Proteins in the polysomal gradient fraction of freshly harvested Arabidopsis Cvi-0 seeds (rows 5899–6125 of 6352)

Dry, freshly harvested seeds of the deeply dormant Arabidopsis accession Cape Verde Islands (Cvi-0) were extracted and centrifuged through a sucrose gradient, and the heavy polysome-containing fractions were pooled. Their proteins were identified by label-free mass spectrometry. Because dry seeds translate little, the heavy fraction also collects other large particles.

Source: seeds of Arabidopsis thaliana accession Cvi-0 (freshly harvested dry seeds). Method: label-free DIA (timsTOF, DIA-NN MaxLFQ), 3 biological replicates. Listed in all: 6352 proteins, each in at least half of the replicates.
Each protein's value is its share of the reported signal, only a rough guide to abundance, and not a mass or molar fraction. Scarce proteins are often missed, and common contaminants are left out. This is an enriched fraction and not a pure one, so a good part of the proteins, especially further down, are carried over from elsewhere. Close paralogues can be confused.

rank,gene_name,accession,protein,amount (ppm),found_in,usual_location
5899,RPA2A,Q9ZQ19,Replication protein A 32 kDa subunit A,3.5,2/3,nucleus
5900,CYP18-1,Q9LPC7,Peptidyl-prolyl cis-trans isomerase CYP18-1,3.5,2/3,cytoplasm
5901,At4g38120,A0A1P8B4P1,ARM repeat superfamily protein,3.5,2/3,
5902,RKL1,Q9LP77,Probable inactive receptor kinase At1g48480,3.5,2/3,cell membrane
5903,At4g33640,Q8LBN7,Costars family protein At4g33640,3.5,2/3,
5904,At3g50860,Q8VZ37,AP-3 complex subunit sigma,3.5,3/3,cytoplasm and Golgi
5905,RAD23B,Q84L33,Ubiquitin receptor RAD23b,3.5,3/3,nucleus and cytoplasm
5906,SBE2.2,Q9LZS3,"1,4-alpha-glucan-branching enzyme 2-2, chloroplastic/amyloplastic",3.5,2/3,plastid and chloroplast
5907,COSY,Q8LF28,"Anthranilate N-hydroxycinnamoyl/benzoyltransferase, putative",3.5,2/3,
5908,MHF15.13,F4K3T5,ARM repeat superfamily protein,3.5,2/3,
5909,EMB1067,F4IW51,2'-phosphotransferase,3.5,2/3,
5910,CAX4,Q945S5,Vacuolar cation/proton exchanger 4,3.5,2/3,vacuole
5911,CYB561D,Q9C540,Probable transmembrane ascorbate ferrireductase 4,3.5,2/3,membrane
5912,At1g65370,Q940M1,At1g65370/T8F5_15,3.5,2/3,
5913,UBP9/UBP10,Q93Y01,Ubiquitin carboxyl-terminal hydrolase 9,3.5,2/3,
5914,PBL1,Q8H186,Probable serine/threonine-protein kinase PBL1,3.5,2/3,cell membrane
5915,CBSX1,O23193,"CBS domain-containing protein CBSX1, chloroplastic",3.4,2/3,plastid and chloroplast
5916,SR30,Q9XFR5,Serine/arginine-rich splicing factor SR30,3.4,2/3,nucleus and nucleoplasm
5917,At1g02020,O23673,Nitroreductase family protein,3.4,2/3,
5918,AEE4,O80658,Probable acyl-activating enzyme 4,3.4,3/3,
5919,SCPL31,O04084,Serine carboxypeptidase-like 31,3.4,2/3,secreted
5920,THADA,F4JFA0,Thyroid adenoma-associated-like protein,3.4,2/3,
5921,MPK6,Q39026,Mitogen-activated protein kinase 6,3.4,2/3,cytoplasm and nucleus
5922,PANK1,O80765,Pantothenate kinase 1,3.4,2/3,
5923,TOUSLED,Q39238,Serine/threonine-protein kinase TOUSLED,3.4,2/3,nucleus
5924,psaA,P56766,Photosystem I P700 chlorophyll a apoprotein A1,3.4,2/3,plastid and chloroplast
5925,At3g02710,A3KPF3,ARM repeat superfamily protein,3.4,2/3,
5926,At5g10770,Q8S9J6,Aspartyl protease family protein At5g10770,3.4,2/3,cell membrane
5927,ENODL12,Q9M0A1,Early nodulin-like protein 12,3.4,2/3,cell membrane
5928,At5g23390,Q8RX89,AT5g23390/T32G24_2,3.4,2/3,
5929,At1g24267,F4I978,"BZIP transcription factor, putative (DUF1664)",3.4,2/3,
5930,MSL3,Q8L7W1,"Mechanosensitive ion channel protein 3, chloroplastic",3.4,2/3,plastid and chloroplast
5931,At1g33610,F4HR91,Leucine-rich repeat (LRR) family protein,3.4,2/3,
5932,At5g24340,A0A1P8BGD5,3'-5' exonuclease domain-containing protein,3.3,3/3,
5933,CSU2,F4HVZ5,Protein COP1 SUPPRESSOR 2,3.3,2/3,nucleus
5934,EX2,Q94AT5,"Protein EXECUTER 2, chloroplastic",3.3,2/3,plastid and chloroplast
5935,HISN7,Q6NPM8,"Bifunctional phosphatase IMPL2, chloroplastic",3.3,2/3,plastid and chloroplast
5936,PER51,Q9SZE7,Peroxidase 51,3.3,3/3,secreted
5937,At1g11050,O04086,Probable receptor-like protein kinase At1g11050,3.3,2/3,membrane
5938,JOX1,Q9SRM3,Jasmonate-induced oxygenase 1,3.3,2/3,
5939,TYRAAT1,Q944B6,"Arogenate dehydrogenase 1, chloroplastic",3.3,2/3,plastid and chloroplast
5940,SPP,Q9FIH8,"Stromal processing peptidase, chloroplastic",3.3,2/3,plastid and chloroplast
5941,PAT23,Q3EC11,Probable protein S-acyltransferase 23,3.3,2/3,Golgi
5942,At2g42170,Q8GWA5,Actin family protein,3.3,2/3,
5943,At4g37820,Q9T069,Transmembrane protein,3.3,2/3,
5944,T20K12.100,Q9M2E4,AT3g61200/T20K12_100,3.3,3/3,
5945,LIGB,Q949R4,Extradiol ring-cleavage dioxygenase,3.3,2/3,
5946,NOT2A,A8MR45,NOT2 / NOT3 / NOT5 family,3.3,2/3,
5947,T1B9.14,Q9SFU9,Endoplasmic reticulum transmembrane protein,3.3,3/3,
5948,UPS4,Q9ZQ88,Ureide permease 4,3.3,2/3,membrane
5949,SPL1,Q9SMX9,Squamosa promoter-binding-like protein 1,3.3,2/3,nucleus
5950,RPL27A,Q9SKX8,Large ribosomal subunit protein eL27z,3.2,2/3,
5951,At1g69070,A0A178W3G2,Nucleolar-like protein,3.2,2/3,
5952,LAC5,Q9SIY8,Laccase-5,3.2,2/3,secreted and extracellular space
5953,At1g05960,F4IAF6,ARM repeat superfamily protein,3.2,2/3,
5954,CYSD1,Q9S6Z7,Bifunctional L-3-cyanoalanine synthase/cysteine synthase D1,3.2,2/3,cytoplasm
5955,HO1,O48782,"Heme oxygenase 1, chloroplastic",3.2,2/3,plastid and chloroplast
5956,At5g11230,Q9LFN3,Probable sugar phosphate/phosphate translocator At5g11230,3.2,3/3,membrane
5957,At5g41870,Q9FJ27,At5g41870,3.2,3/3,
5958,At2g38430,Q58FY7,DUF7903 domain-containing protein,3.2,2/3,
5959,ABHD11,Q9T0G1,Alpha/beta-Hydrolases superfamily protein,3.2,2/3,
5960,TRM4A,F4JJ52,S-adenosyl-L-methionine-dependent methyltransferases superfamily protein,3.2,2/3,
5961,GALS3,O65431,"Galactan beta-1,4-galactosyltransferase GALS3",3.2,2/3,Golgi
5962,PCMP-A2,Q0WNP3,"Pentatricopeptide repeat-containing protein At4g18520, chloroplastic",3.2,2/3,plastid and chloroplast
5963,UBP8,Q9C585,Ubiquitin carboxyl-terminal hydrolase 8,3.2,3/3,
5964,ISU1,O49627,Iron-sulfur cluster assembly protein 1,3.2,2/3,mitochondrion and cytoplasm
5965,CPSF30,A9LNK9,30-kDa cleavage and polyadenylation specificity factor 30,3.2,2/3,nucleus and cytoplasm
5966,At1g47310,Q9FX03,At1g47310,3.2,2/3,
5967,GFT1,Q84L08,GDP-fucose transporter 1,3.2,2/3,Golgi
5968,LCD,Q9M1R1,L-cysteine desulfhydrase,3.2,3/3,
5969,GAT1,Q9SEU7,"Thioredoxin M3, chloroplastic",3.2,2/3,plastid and chloroplast
5970,ADA2B,Q9ATB4,Transcriptional adapter ADA2b,3.2,2/3,nucleus
5971,At2g05790,F4IHD3,"glucan endo-1,3-beta-D-glucosidase",3.2,2/3,
5972,At1g12330,Q9LNB2,Cyclin-dependent kinase-like protein,3.2,2/3,
5973,CIP4,Q9FHU3,COP1-interacting protein 4,3.2,2/3,
5974,FFC,P37107,"Signal recognition particle subunit SRP54, chloroplastic",3.2,2/3,plastid and chloroplast
5975,At3g17340,F4J549,ARM repeat superfamily protein,3.1,2/3,
5976,AHK3,Q9C5U1,Histidine kinase 3,3.1,3/3,cell membrane and endoplasmic reticulum
5977,SKS3,F4K1P9,SKU5 similar 3,3.1,2/3,
5978,BOR3,Q93Z13,Probable boron transporter 3,3.1,3/3,membrane
5979,LARP6B,O80567,La-related protein 6B,3.1,2/3,nucleus
5980,At4g24160,O22975,1-acylglycerol-3-phosphate O-acyltransferase,3.1,2/3,cytoplasm
5981,At1g63170,Q8LDB8,E3 ubiquitin-protein ligase At1g63170,3.1,3/3,membrane
5982,PSAT,Q4VCM1,Phospholipid--sterol O-acyltransferase,3.1,2/3,microsome membrane
5983,DEGP10,Q9FIV6,"Protease Do-like 10, mitochondrial",3.1,2/3,mitochondrion
5984,LWD1,Q9LPV9,WD repeat-containing protein LWD1,3.1,3/3,nucleus
5985,SP1,Q8L7N4,E3 ubiquitin-protein ligase SP1,3.1,2/3,plastid and chloroplast
5986,At5g04060,Q9LZA4,Probable methyltransferase PMT7,3.1,2/3,Golgi
5987,At1g21090,Q0V805,At1g21090,3.1,2/3,
5988,At5g27990,Q8L9R4,At5g27990,3.1,2/3,
5989,AHP3,Q9SAZ5,Histidine-containing phosphotransfer protein 3,3.1,2/3,cytoplasm and cytosol
5990,At2g25670,Q9SL96,Expressed protein,3.1,2/3,
5991,F3C22_160,Q9LXI9,Protein YIP,3,3/3,
5992,UBC24,Q8VY10,Probable ubiquitin-conjugating enzyme E2 24,3,2/3,Golgi and endoplasmic reticulum
5993,MYH9.9,Q93Y25,"Splicing factor, CC1-like protein",3,2/3,
5994,At1g61690,Q6NPS1,At1g61690,3,2/3,
5995,UTR6,Q9C5H6,CMP-sialic acid transporter 3,3,2/3,Golgi
5996,ISA1,O04196,"Isoamylase 1, chloroplastic",3,2/3,plastid and chloroplast
5997,At2g10950,Q9SKH9,BSD domain-containing protein,3,3/3,
5998,ABCI10,Q8H1R4,ABC transporter I family member 10,3,2/3,
5999,MED32,Q84VW5,Mediator of RNA polymerase II transcription subunit 32,3,2/3,nucleus
6000,NLP8,O22864,Protein NLP8,3,2/3,nucleus
6001,MTERF8,Q9FK23,"Transcription termination factor MTERF8, chloroplastic",3,2/3,plastid and chloroplast
6002,MGP4,Q9M146,"UDP-D-xylose:L-fucose alpha-1,3-D-xylosyltransferase MGP4",3,2/3,Golgi
6003,At4g22320,Q8GYJ0,Golgin family A protein,3,2/3,
6004,UROS,O48721,"Uroporphyrinogen-III synthase, chloroplastic",3,3/3,plastid and chloroplast
6005,At1g02890,F4HZ82,AAA-type ATPase family protein,3,2/3,
6006,RBG6,Q9FZ84,Small ribosomal subunit protein mS86,3,2/3,mitochondrion
6007,THO7B,Q9M8T6,THO complex subunit 7B,3,2/3,nucleus
6008,At1g15860,F4I181,Defective in cullin neddylation protein,3,2/3,
6009,DIR6,Q9SUQ8,Dirigent protein 6,3,2/3,secreted and extracellular space
6010,TIP41L,Q8VXY4,TIP41-like protein,2.9,2/3,
6011,RH5,Q9C551,DEAD-box ATP-dependent RNA helicase 5,2.9,2/3,nucleus and nucleolus
6012,TPR9,A0A1P8APV0,Tetratricopeptide repeat (TPR)-like superfamily protein,2.9,2/3,
6013,TBL38,Q8VY22,Protein trichome birefringence-like 38,2.9,3/3,membrane
6014,DUF179,F4JCD3,Thioredoxin domain-containing protein,2.9,3/3,
6015,At2g22690,Q9ZQ45,At2g22690,2.9,2/3,
6016,At2g26210,Q8VZ34,Ankyrin repeat family protein,2.9,2/3,
6017,ARI2,Q84RR2,Probable E3 ubiquitin-protein ligase ARI2,2.9,2/3,
6018,LIL3.1,Q9SYX1,"Light-harvesting complex-like protein 3 isotype 1, chloroplastic",2.9,2/3,plastid and chloroplast
6019,At3g57780,F4J3H8,Nucleolar-like protein,2.9,2/3,
6020,TCHQD,O80662,Glutathione S-transferase TCHQD,2.9,2/3,cell membrane
6021,GRIP,Q8S2T0,Protein GRIP,2.9,3/3,Golgi
6022,LECRK19,Q9LSR8,L-type lectin-domain containing receptor kinase I.9,2.9,3/3,cell membrane
6023,CHLI1,P16127,"Magnesium-chelatase subunit ChlI-1, chloroplastic",2.9,2/3,plastid and chloroplast
6024,UMK3,O04905,UMP-CMP kinase 3,2.9,2/3,cytoplasm and nucleus
6025,GPP1,F4JTE7,"(DL)-glycerol-3-phosphatase 1, mitochondrial",2.9,3/3,mitochondrion
6026,B'DELTA,Q9ZQY6,Serine/threonine protein phosphatase 2A 55 kDa regulatory subunit B' delta isoform,2.9,2/3,cytoplasm
6027,ECT10,F4KDJ9,YTH domain-containing family protein,2.9,2/3,
6028,BFRUCT3,Q43348,"Acid beta-fructofuranosidase 3, vacuolar",2.9,2/3,membrane and vacuole
6029,ARAC6,Q9SBJ6,Rac-like GTP-binding protein ARAC6,2.8,2/3,cytoplasm and membrane
6030,STL2,Q9SCN0,Probable glycosyltransferase STELLO2,2.8,2/3,Golgi
6031,F18K10.25,Q9LPN6,"Mannosyltransferase, putative",2.8,2/3,
6032,IDM3,Q9SYQ0,Increased DNA methylation 3,2.8,2/3,nucleus
6033,At5g14910,Q93VK7,AT5g14910/F2G14_30,2.8,2/3,
6034,At1g12380,F4IC79,DUF7963 domain-containing protein,2.8,2/3,
6035,At2g05230,Q9S7L6,At2g05250/F5G3.15,2.8,2/3,
6036,T16K5.150,Q9M2X8,AT3g49800/T16K5_150,2.8,2/3,
6037,GT15,Q5XF04,Probable xyloglucan galactosyltransferase GT15,2.8,2/3,Golgi
6038,LECRKS1,Q9M9E0,L-type lectin-domain containing receptor kinase S.1,2.8,2/3,cell membrane
6039,FPS1,Q09152,"Farnesyl pyrophosphate synthase 1, mitochondrial",2.8,2/3,mitochondrion and cytoplasm
6040,At5g48660,Q9FJK4,Endoplasmic reticulum transmembrane protein,2.8,2/3,
6041,MED33A,Q9LUG9,Mediator of RNA polymerase II transcription subunit 33A,2.8,2/3,nucleus
6042,BLI,Q9LIQ9,Protein BLISTER,2.8,3/3,nucleus and cytoplasm
6043,SH3P1,Q9C865,SH3 domain-containing protein 1,2.8,2/3,cytoplasmic vesicle and clathrin-coated vesicle
6044,BAG1,Q9LIB3,"BAG family molecular chaperone regulator 8, chloroplastic",2.8,2/3,plastid and chloroplast
6045,SBT2.2,Q9SUN6,Subtilisin-like protease SBT2.2,2.8,2/3,secreted
6046,LEC,Q9LJR2,Lectin-like protein LEC,2.8,2/3,secreted and extracellular space
6047,MEKK1,Q39008,Mitogen-activated protein kinase kinase kinase 1,2.8,2/3,cell membrane and endosome
6048,HPGT2,Q94A05,Hydroxyproline O-galactosyltransferase HPGT2,2.8,3/3,Golgi
6049,At2g18245,Q8S8G6,Alpha/beta-Hydrolases superfamily protein,2.8,2/3,
6050,PSI1,Q9XID5,Protein PSK SIMULATOR 1,2.8,2/3,nucleus
6051,SMT1,Q9LM02,Cycloartenol-C-24-methyltransferase,2.8,2/3,
6052,GRH1,Q9ZR12,GRR1-like protein 1,2.7,2/3,nucleus
6053,EIN4,Q9ZTP3,Protein EIN4,2.7,2/3,endoplasmic reticulum
6054,XI-G,F4IUG9,Myosin-13,2.7,2/3,
6055,BIOF,Q8GW43,8-amino-7-oxononanoate synthase,2.7,2/3,cytoplasm and cytosol
6056,ATJ15,Q9ZSY2,Chaperone protein dnaJ 15,2.7,2/3,cytoplasm and cytoskeleton
6057,GTF2H2,Q9ZVN9,General transcription factor IIH subunit 2,2.7,2/3,nucleus
6058,NRPE5A,Q9M1J2,DNA-directed RNA polymerase V subunit 5A,2.7,2/3,nucleus
6059,UBA2A,Q9LES2,UBP1-associated protein 2A,2.7,2/3,nucleus
6060,U2AF35B,Q9FMY5,Splicing factor U2af small subunit B,2.7,2/3,nucleus
6061,At4g18905,F4JSC0,Transducin/WD40 repeat-like superfamily protein,2.7,2/3,
6062,RBP47B',Q8VXZ9,Polyadenylate-binding protein RBP47B',2.7,2/3,nucleus and cytoplasmic granule
6063,TPS4,Q9T079,"Probable alpha,alpha-trehalose-phosphate synthase [UDP-forming] 4",2.7,3/3,
6064,NADK3,Q500Y9,NADH kinase,2.7,2/3,cytoplasm
6065,At5g66150,Q9FKW9,Probable alpha-mannosidase At5g66150,2.7,2/3,vacuole
6066,At3g60510,Q5XF59,"3-hydroxyisobutyryl-CoA hydrolase-like protein 1, mitochondrial",2.7,2/3,mitochondrion
6067,TON2,Q9FEE2,Probable serine/threonine-protein phosphatase 2A regulatory subunit B'' subunit TON2,2.7,2/3,cytoplasm and cytoskeleton
6068,MIT2,Q8L6Z2,At1g07030,2.7,2/3,
6069,ABC1K8,Q93Y08,"Protein ACTIVITY OF BC1 COMPLEX KINASE 8, chloroplastic",2.7,2/3,plastid and chloroplast
6070,At3g48250,Q9STK5,"Pentatricopeptide repeat-containing protein At3g48250, chloroplastic",2.7,2/3,plastid and chloroplast
6071,PTP1,O82656,Protein-tyrosine-phosphatase PTP1,2.7,2/3,cytoplasm and cytosol
6072,At3g53220,Q8LCH9,Thioredoxin-like 3-3,2.7,2/3,
6073,At4g24200,Q8VZM2,Transcription elongation factor (TFIIS) family protein,2.7,2/3,
6074,WEB1,O48724,Protein WEAK CHLOROPLAST MOVEMENT UNDER BLUE LIGHT 1,2.7,2/3,cytoplasm
6075,At4g11300,Q9SUT1,At4g11300,2.7,2/3,
6076,FRS12,Q3E7I5,Protein FAR1-RELATED SEQUENCE 12,2.7,2/3,nucleus
6077,PCH2,Q8H1F9,Pachytene checkpoint protein 2 homolog,2.7,2/3,chromosome
6078,MQL5.26,F4JX48,Sphingomyelin phosphodiesterase,2.7,2/3,
6079,IREH1,F4J6F6,Probable serine/threonine protein kinase IREH1,2.7,2/3,
6080,PER71,Q43387,Peroxidase 71,2.7,2/3,secreted
6081,At1g02270,O81916,Uncharacterized calcium-binding protein At1g02270,2.7,2/3,membrane
6082,SNL4,O04539,Paired amphipathic helix protein Sin3-like 4,2.6,2/3,nucleus
6083,At2g26110,O80986,At2g26110,2.6,2/3,
6084,TPR8,F4JG03,Tetratricopeptide repeat (TPR)-like superfamily protein,2.6,2/3,
6085,RNS1,P42813,Ribonuclease 1,2.6,2/3,
6086,CYS7,Q8LC76,Cysteine proteinase inhibitor 7,2.6,2/3,secreted
6087,CCS,Q9LD47,"Copper chaperone for superoxide dismutase, chloroplastic/cytosolic",2.6,2/3,plastid and chloroplast
6088,AAA1,Q9SEX2,Katanin p60 ATPase-containing subunit A1,2.6,2/3,cytoplasm and cytoskeleton
6089,At1g09980,Q8RXV4,Serine esterase family protein,2.6,2/3,
6090,At5g53180,Q9FGL9,Polypyrimidine tract-binding protein homolog 2,2.6,2/3,nucleus
6091,PPK3,Q9SQR8,non-specific serine/threonine protein kinase,2.6,3/3,
6092,MWD9.13,F4K9U7,NF-kappa-B inhibitor-like protein,2.6,2/3,
6093,CYP26-2,F4HTT6,"Peptidyl-prolyl cis-trans isomerase CYP26-2, chloroplastic",2.6,2/3,plastid and chloroplast
6094,KPHMT2,Q9M315,"3-methyl-2-oxobutanoate hydroxymethyltransferase 2, mitochondrial",2.6,2/3,mitochondrion
6095,At5g10290/At5g65240,C0LGT1,Probable LRR receptor-like serine/threonine-protein kinase At5g10290,2.6,3/3,cell membrane
6096,MAJ23.70,Q8GUP4,Centromere protein O,2.6,2/3,
6097,AGD7,O80925,ADP-ribosylation factor GTPase-activating protein AGD7,2.6,2/3,Golgi
6098,TBL35,Q8RXQ1,Protein trichome birefringence-like 35,2.5,3/3,membrane
6099,At1g63290,Q9C8T3,Ribulose-phosphate 3-epimerase,2.5,2/3,
6100,EMB2421,Q8GYJ7,FAD/NAD(P)-binding oxidoreductase family protein,2.5,2/3,
6101,SUN3,F4I316,SUN domain-containing protein 3,2.5,2/3,nucleus and endoplasmic reticulum
6102,At5g35180,F4JYC1,ENHANCED DISEASE RESISTANCE protein (DUF1336),2.5,2/3,
6103,MVP1,Q7XA74,Inactive GDSL esterase/lipase-like protein 25,2.5,2/3,vacuole and endoplasmic reticulum
6104,F28J7.36,Q9SGI2,F28J7.36 protein,2.5,2/3,
6105,PRT1,Q8LBL5,E3 ubiquitin-protein ligase PRT1,2.5,2/3,cytoplasm
6106,NHX7,Q9LKW9,Sodium/hydrogen exchanger 7,2.5,2/3,cell membrane
6107,GLX2-1,O24495,"Hydroxyacylglutathione hydrolase 1, mitochondrial",2.5,2/3,mitochondrion
6108,FTSHI3,Q9M895,"Probable inactive ATP-dependent zinc metalloprotease FTSHI 3, chloroplastic",2.5,2/3,plastid and chloroplast
6109,CYP71B35,Q9LIP5,Cytochrome P450 71B35,2.5,2/3,membrane
6110,MBK20.7,F4K836,Protein RFT1 homolog,2.5,2/3,
6111,At3g24530,Q9C5C7,AAA-type ATPase family protein / ankyrin repeat family protein,2.5,2/3,
6112,SNL6,Q9XIK6,Paired amphipathic helix protein Sin3-like 6,2.5,2/3,nucleus
6113,APG3,Q8RX79,"Peptide chain release factor APG3, chloroplastic",2.5,2/3,plastid and chloroplast
6114,UTR5B,Q6NMB6,UDP-galactose/UDP-glucose transporter 5B,2.5,2/3,membrane
6115,CYP81D5,O23156,"Cytochrome P450, family 81, subfamily D, polypeptide 5",2.5,2/3,
6116,At1g14300,F4HUI7,Protein HGH1 homolog,2.5,3/3,
6117,At2g40430,O22892,Ribosome biogenesis protein NOP53,2.5,2/3,nucleus and nucleolus
6118,AGD3,Q5W7F2,ADP-ribosylation factor GTPase-activating protein AGD3,2.4,3/3,Golgi
6119,At2g01460,F4INB5,P-loop containing nucleoside triphosphate hydrolases superfamily protein,2.4,2/3,
6120,At1g01540,Q3EDL4,Probable serine/threonine-protein kinase At1g01540,2.4,2/3,membrane
6121,MEMB11,Q9SJL6,Membrin-11,2.4,3/3,Golgi
6122,RS2Z32,Q9FYB7,Serine/arginine-rich splicing factor RS2Z32,2.4,2/3,nucleus
6123,GTG1,Q9XIP7,GPCR-type G protein 1,2.4,3/3,cell membrane and Golgi
6124,RNR1,Q9SJ20,Ribonucleoside-diphosphate reductase large subunit,2.4,2/3,cytoplasm
6125,At1g30910,Q9FYH8,F17F8.22,2.4,2/3,